Mus musculus Queuine tRNA-ribosyltransferase catalytic subunit 1 (Qtrt1)

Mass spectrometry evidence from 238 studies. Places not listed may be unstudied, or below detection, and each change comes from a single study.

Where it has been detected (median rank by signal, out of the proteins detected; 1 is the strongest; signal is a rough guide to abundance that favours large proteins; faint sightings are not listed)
- naive CD4+ T cells | #1200 of 3800 (1 study)
- neuroblastoma tumor | #1800 of 8200 (2 studies, 1300 to 2300)
- fetal liver HSPCs | #1300 of 3800 (1 study)
- adipose tissue | #1700 of 6500 (1 study)
- pluripotent stem cells | #1800 of 7000 (1 study)
- IMG microglial cells | #2000 of 7700 (2 studies, 2000 to 2100)
- BMA3.1A7 cells | #1900 of 5500 (1 study)
- hepatoma cells | #2400 of 8600 (1 study)
- activated CD4+ T cells | #1800 of 4600 (2 studies, 1500 to 2200)
- LM3 cells | #2000 of 5800 (1 study)
- blastocyst | #2000 of 5200 (2 studies, 1500 to 2400)
- CGR8 cells | #2100 of 6000 (1 study)
- immortalized bone marrow-derived macrophages | #2100 of 5700 (2 studies, 1800 to 2400)
- embryo | #2100 of 5700 (1 study)
- naive CD8+ T cells | #1900 of 4700 (2 studies, 1900 to 2000)
- head | #2300 of 5800 (1 study)
- spleen T cells | #1800 of 3300 (1 study)
- gastruloids | #2200 of 5000 (1 study)
- Th2 cells | #2700 of 7200 (1 study)
- Paneth cells | #2100 of 4600 (1 study)
- activated B cells | #2800 of 7800 (2 studies, 2700 to 2800)
- Paneth cells (Mus musculus with Salmonella enterica) | #2100 of 4600 (1 study)
- CD8+ T cells | #2600 of 6800 (10 studies, middle half 2000 to 2800)
- pancreas | #2800 of 7400 (2 studies, 2600 to 2900)
- ovary | #2900 of 7900 (1 study)
- embryonic cerebral cortex | #2500 of 6200 (2 studies, 2400 to 2700)
- RAW264.7 cells | #2400 of 5300 (3 studies, 2300 to 3200)
- embryonic stem cells | #2400 of 5000 (23 studies, middle half 1900 to 2800)
- submandibular gland | #2100 of 3900 (1 study)
- somites | #2900 of 7500 (1 study)
- anterior presomitic mesoderm | #2900 of 7500 (1 study)
- Pfa1 cells | #2200 of 4100 (1 study)
- blood progenitor cells | #3300 of 8300 (1 study)
- E0771 cells | #2800 of 6000 (1 study)
- colon | #3400 of 8800 (3 studies, 3000 to 4400)
- kidney tubules | #2900 of 6600 (1 study)
- posterior presomitic mesoderm | #3100 of 7400 (1 study)
- CLU177 cells | #2300 of 4100 (1 study)
- C2C12 cells | #2900 of 6100 (2 studies, 2300 to 3400)
- neocortex | #2600 of 5100 (1 study)
- pancreatic cancer organoids | #2600 of 5100 (1 study)
- soleus muscle | #2600 of 5000 (2 studies, 2500 to 2700)
- spermatogonia | #2900 of 5900 (2 studies, 1800 to 4000)
- pancreatic islets | #3200 of 7200 (4 studies, 2800 to 3500)
- embryonic fibroblasts | #3100 of 6600 (16 studies, middle half 2700 to 3900)
- muscle stem cells | #2900 of 5900 (2 studies, 2500 to 3300)
- sublingual gland | #2400 of 3900 (1 study)
- LLC cells | #2800 of 5500 (1 study)
- primary myoblasts | #3000 of 6000 (1 study)
- peritoneal macrophages | #3200 of 6800 (1 study)
- intestinal epithelial cells | #3300 of 7300 (1 study)
- activated splenocytes | #2800 of 5000 (1 study)
- cancer-associated fibroblasts | #2900 of 5500 (1 study)
- natural killer cells | #2600 of 4600 (2 studies, 2500 to 2800)
- intestinal organoids | #2900 of 5300 (2 studies)
- tenocytes | #3100 of 6200 (1 study)
- CD4+ T cells | #3200 of 6600 (6 studies, 2900 to 3900)
- pancreatic epithelial cells | #2900 of 5400 (1 study)
- striatum | #3400 of 7200 (2 studies, 1400 to 5500)
- fibroblasts | #3200 of 6400 (2 studies, 3200 to 3300)
- pancreatic cancer cells | #3400 of 7100 (1 study)
- T cells | #3500 of 7400 (1 study)
- cortical cultures | #2700 of 4200 (1 study)
- retinal progenitor cells | #2900 of 4700 (1 study)
- dentate gyrus | #2900 of 4700 (1 study)
- brain endothelial cells | #3500 of 7200 (1 study)
- BV-2 cells | #3300 of 6200 (3 studies, 3200 to 3700)
- hippocampus | #3400 of 6700 (6 studies, 2300 to 4600)
- bEnd.3 cells | #3100 of 5300 (2 studies, 2900 to 3200)
- mini-oocytes | #3300 of 6000 (1 study)
- mIMCD-3 cells | #3000 of 5100 (2 studies, 2900 to 3100)
- small cell lung cancer cells | #3200 of 5700 (1 study)
- large intestine | #3600 of 7300 (1 study)
- distal colon | #3300 of 6000 (1 study)
- cytotoxic T cells | #3500 of 6600 (5 studies, 3400 to 3700)
- embryo head | #3700 of 7400 (1 study)
- nucleus pulposus | #2800 of 4300 (1 study)
- cortex | #3500 of 6700 (1 study)
- cortical cultures (Mus musculus with Human alphaherpesvirus 1) | #2800 of 4100 (1 study)
- brown adipose tissue | #3200 of 5300 (1 study)
- Hepa 1-6 cells | #3800 of 7800 (1 study)
- proximal colon | #3400 of 5900 (1 study)
- marginal zone B cells | #3100 of 4900 (1 study)
- splenic marginal zone B cells | #3100 of 4900 (1 study)
- splenic red pulp macrophages | #3600 of 6400 (1 study)
- small intestine | #3800 of 6900 (1 study)
- spleen | #4000 of 7800 (8 studies, middle half 3400 to 4400)
- Hoxb8 progenitor cells | #3100 of 4800 (1 study)
- ileum | #3600 of 6100 (1 study)
- Ba/F3 cells | #3400 of 5300 (2 studies, 3100 to 3700)
- spleen B cells | #3600 of 5900 (2 studies, 3500 to 3700)
- cortical neurons | #3900 of 6900 (3 studies, 3800 to 4900)
- NIH-3T3 cells | #3900 of 6800 (2 studies, 3800 to 3900)
- immortalized macrophages | #3300 of 4900 (1 study)
- cardiomyocytes | #3500 of 5500 (1 study)
- heart | #3600 of 5700 (2 studies, 3500 to 3600)
- cerebellum | #3700 of 6000 (1 study)
- cerebral cortex | #4000 of 6900 (2 studies, 3400 to 4600)
- J774A.1 cells | #3700 of 5900 (1 study)
- lymph node T cells | #4100 of 7000 (1 study)
- left ventricle | #3500 of 5100 (2 studies, 3300 to 3600)
- right ventricle | #3400 of 4900 (1 study)
- lung adenocarcinoma cells | #3600 of 5500 (1 study)
- intestine | #3900 of 6200 (2 studies, 2800 to 5000)
- hypothalamus | #4200 of 7100 (3 studies, 3800 to 4500)
- colon epithelial cells | #3900 of 6200 (2 studies, 2500 to 5400)
- podocytes | #4300 of 7400 (1 study)
- spermatocytes | #4200 of 7000 (1 study)
- thymus | #4500 of 7900 (2 studies, 4000 to 4900)
- cardiac outflow tract | #4000 of 6200 (1 study)
- spinal cord stem cell cultures | #4400 of 7700 (1 study)
- testis | #4700 of 8400 (3 studies, 4600 to 4900)
- liver | #4300 of 7100 (7 studies, 2200 to 5400)
- thoracic aorta | #4600 of 7900 (1 study)
- retina | #4500 of 7300 (3 studies, 3400 to 5100)
- bone marrow-derived macrophages | #4600 of 7800 (3 studies, 4400 to 5000)
- B16-F10 cells | #4500 of 7400 (1 study)
- cultured microglia | #4400 of 7000 (1 study)
- B cells | #4300 of 6800 (2 studies, 4000 to 4700)
- hematopoietic progenitor cells | #4300 of 6600 (1 study)
- sciatic nerve | #4400 of 6800 (2 studies, 4300 to 4500)
- stomach | #4700 of 7700 (3 studies, 2900 to 5500)
- ML-1 cells | #4500 of 7000 (1 study)
- spinal cord macrophages | #5000 of 8400 (1 study)
- kidney | #4700 of 7400 (5 studies, 3400 to 5200)
- microglia | #4600 of 7200 (4 studies, 3600 to 5700)
- kidney glomerulus | #5200 of 8800 (1 study)
- NSC-34 cells | #4400 of 6300 (1 study)
- prefrontal cortex | #4500 of 6400 (1 study)
- brain | #5000 of 7500 (5 studies, 4100 to 5700)
- lung | #5600 of 9100 (2 studies, 5400 to 5700)
- thalamus | #5600 of 8800 (1 study)
- MIN6 cells | #5700 of 8300 (1 study)
- glomeruli | #6300 of 9700 (1 study)
- primary neurons | #6100 of 9200 (1 study)

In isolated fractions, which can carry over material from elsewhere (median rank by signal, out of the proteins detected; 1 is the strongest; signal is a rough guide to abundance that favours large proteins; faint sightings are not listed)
- iKras PDAC cells, RNA-bound proteins (OOPS interface) | #540 of 2200 (1 study)
- stem cells, chromatin | #1000 of 4300 (1 study)
- bone marrow, cytoplasm | #1600 of 7300 (1 study)

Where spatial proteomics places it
- cytoplasm | liver

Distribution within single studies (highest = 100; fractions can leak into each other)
- morula 100, blastocyst 92, 8-cell embryo 49, 4-cell embryo 9
- dorsal spinal cord 100, dorsal root ganglion 52, sciatic nerve 49, paw skin 42
- fractions of neural stem cells: cytosol 100, whole 46, nucleus 11

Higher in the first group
- 8-cell embryo vs 4-cell embryo [mouse oocytes and preimplantation embryos]: 4.7× (n=3)
- LPS + IL-4 stimulation vs naive [primary B cells from mouse lymph nodes, activated in culture]: 2.4× (n=3)
- activated vs naive [primary B cells from mouse lymph nodes]: 1.6× (n=3)
- anti-IgM + anti-CD40 (40 h) vs naive [B cells purified from lymph nodes of adult C57BL/6 mice]: 1.9× (n=3)
- anti-IgM + anti-CD40 + IL-4 (40 h) vs naive [B cells purified from lymph nodes of adult C57BL/6 mice]: 1.8× (n=3)
- anti-IgM + IL-4 (40 h) vs naive [B cells purified from lymph nodes of adult C57BL/6 mice]: 1.7× (n=3)
- mTOR inhibitor (5 days) vs normal E4.5 [single pre-implantation mouse embryos]: 1.7× (n=4)
- FOXO inhibitor vs none, both with L-carnitine under mTOR inhibitor for 5 days [single pre-implantation mouse embryos]: 1.6× (n=5)
- day 3 vs day 0 of reprogramming, wild-type [mouse embryonic fibroblasts and early iPSC colonies during reprogramming with Yamanaka factors]: 2× (n=3)
- day 3 vs day 0 of reprogramming, CYLD-deficient [mouse embryonic fibroblasts and early iPSC colonies during reprogramming with Yamanaka factors]: 2.2× (n=3)
- Clpp knockout plus Lonp1 knockdown vs control [immortalized mouse embryonic fibroblasts]: 1.8× (n=3)
- Lonp1 siRNA knockdown vs non-targeting siRNA, both in Clpp knockout cells [immortalized mouse embryonic fibroblasts]: 1.8× (n=3)
- 2i + LIF medium vs serum + LIF medium [chromatin purified by SPACE from 46C mouse embryonic stem cells]: 2.5× (n=2)
- Kras G12D induction (doxycycline 24 h) vs uninduced [RNA-crosslinked protein interface fraction (OOPS) of mouse iKras pancreatic ductal adenocarcinoma cells]: 2.4× (n=6)
- liver-specific Lonp1 knockout vs wild type [liver of mice]: 2.1× (n=3)
- hepatocyte-specific Atg7 knockout vs control [cytoplasmic fraction of livers from 3-month-old C57BL/6 mice]: 2.6×
- morula vs 8-cell embryo [mouse oocytes and preimplantation embryos]: 2× (n=3)

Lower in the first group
- Myc knockout vs control [splenic follicular B cells from mice, sorted and activated in culture with anti-IgM and IL-4 for 24 h]: 1.6× (n=3)
- wild-type C. rodentium-attached cells (6 dpi) vs uninfected [EpCAM+ colonic epithelial cells sorted from distal colon of C57BL/6 mice]: 1.6× (n=3)
- CRM12 C. rodentium-attached cells (6 dpi) vs uninfected [EpCAM+ colonic epithelial cells sorted from distal colon of C57BL/6 mice]: 1.4× (n=3)
- CYLD-deficient vs wild-type, day 3 of reprogramming [mouse embryonic fibroblasts and early iPSC colonies during reprogramming with Yamanaka factors]: 2.2× (n=3)
- CYLD-deficient vs wild-type, day 4 of reprogramming [mouse embryonic fibroblasts and early iPSC colonies during reprogramming with Yamanaka factors]: 1.7× (n=3)
- 72 h of epiblast-like cell induction vs untreated [mouse embryonic stem cells (E14TG2a) differentiated towards epiblast-like cells]: 1.6× (n=4)
- wild-type Citrobacter rodentium infection vs uninfected [intestinal epithelial cells isolated from the colon of mice]: 1.5× (n=2)
- differentiated enterocyte-like state (Wnt inhibition with IWP-2) vs crypt-like state (Wnt stimulation with CHIR99021) [mini-gut organoids grown from mouse Lgr5+ intestinal stem cells in Matrigel]: 2× (n=3)
- differentiated (Wnt inhibition, IWP-2) vs crypt-like (Wnt stimulation, CHIR99021) [mini-gut organoids grown in Matrigel from mouse Lgr5+ intestinal stem cells]: 2× (n=3)
- 4 weeks vs 1 week of age [kidney of C57BL/6J mice]: 2.3× (n=10)
- osmotic stress (sucrose 450 mosm/L, 24 h) vs control medium, both mock transfected [mouse embryonic fibroblast (MEF) cells]: 5.3× (n=5)
- Erk1 R84H vs wild-type Erk1, day 3 [NIH3T3 mouse fibroblast stable clones expressing human Erk1]: 1.6× (n=3)
- ERK inhibitor (24 h) vs DMSO [primary myoblasts isolated from mouse gastrocnemius muscle and expanded in culture]: quantified only in DMSO control (n=3)

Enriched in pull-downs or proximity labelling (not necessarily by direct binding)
- gamma1-COP-ultraID pull-down vs Ago2-ultraID pull-down, mock-treated [streptavidin pull-downs from mouse P19 cells expressing gamma1-COP-ultraID vs streptavidin pull-downs from mouse P19 cells expressing ultraID-Ago2]: 2.4× (n=3)

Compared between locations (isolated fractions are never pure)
- dorsal spinal cord vs dorsal root ganglia [Mus musculus]: 2× higher (n=6)
- BFP-positive vs reporter-negative cells [FACS-sorted cells from mouse embryonic stem cell-derived gastruloids]: 1.7× higher (n=3)
- nucleus vs whole cell input [mouse neural stem cells]: 4.1× lower (n=4)
- nucleus vs cytosol [mouse neural stem cells]: 8.6× lower (n=4)